# ATP-binding cassette sub-family F member 1 (ABCF1), Sus scrofa

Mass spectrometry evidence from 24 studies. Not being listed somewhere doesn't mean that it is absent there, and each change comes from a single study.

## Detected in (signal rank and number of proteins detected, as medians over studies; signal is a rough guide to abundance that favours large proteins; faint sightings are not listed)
• monocyte-derived macrophages | no. 110 of 170 (1 study)
• monocyte-derived macrophages (Sus scrofa with Suid alphaherpesvirus 1) | no. 130 of 200 (1 study)
• monocyte-derived macrophages (Sus scrofa with African swine fever virus) | no. 180 of 270 (1 study)
• pancreas | no. 920 of 6500 (2 studies, 650 to 1200)
• stomach pylorus | no. 700 of 3000 (1 study)
• pancreatic ductal organoids | no. 1200 of 8300 (1 study)
• endometrium | no. 1100 of 5100 (1 study)
• muscle satellite cells | no. 820 of 2700 (1 study)
• pituitary gland | no. 1300 of 6400 (1 study)
• IPEC-J2 cells | no. 740 of 2000 (1 study)
• liver | no. 1300 of 5600 (1 study)
• peripheral blood mononuclear cells | no. 1100 of 2800 (1 study)
• left ventricle | no. 1500 of 5000 (1 study)
• right atrium | no. 1600 of 5200 (1 study)
• right ventricle | no. 1600 of 5000 (1 study)
• granulosa cells | no. 1300 of 3700 (2 studies, 900 to 1800)
• left atrium | no. 1600 of 5200 (1 study)
• IPEC-J2 cells (Sus scrofa with Salmonella enterica) | no. 1000 of 2100 (1 study)
• small intestine submucosa | no. 840 of 1300 (1 study)
• anterior pituitary cells | no. 1900 of 6400 (1 study)
• heart | no. 1100 of 2400 (1 study)
• cecum | no. 1500 of 3500 (1 study)
• lung | no. 1900 of 6100 (1 study)
• proximal colon | no. 1500 of 3500 (1 study)
• skeletal muscle | no. 1400 of 3000 (1 study)
• artery | no. 1300 of 2100 (1 study)
• stomach fundus | no. 1500 of 2400 (1 study)
• lung | no. 2100 of 4600 (1 study)
• longissimus dorsi muscle | no. 2200 of 5100 (1 study)
• lung lower lobe | no. 2100 of 3200 (1 study)
• caudate nucleus | no. 2900 of 5100 (1 study)
• duodenum | no. 2400 of 3500 (1 study)
• jejunum | no. 2400 of 3500 (1 study)